**Sus scrofa DERL2 Derlin**

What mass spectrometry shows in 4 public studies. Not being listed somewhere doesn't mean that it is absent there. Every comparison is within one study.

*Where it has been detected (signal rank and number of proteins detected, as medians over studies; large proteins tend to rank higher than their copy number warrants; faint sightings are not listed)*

ileum; rank 1000 of 3300 (1 study)
jejunum; rank 1400 of 3500 (1 study)
proximal colon; rank 2200 of 3500 (1 study)
pancreas; rank 3100 of 6500 (2 studies, 2200 to 3900)
anterior pituitary cells; rank 4300 of 6400 (1 study)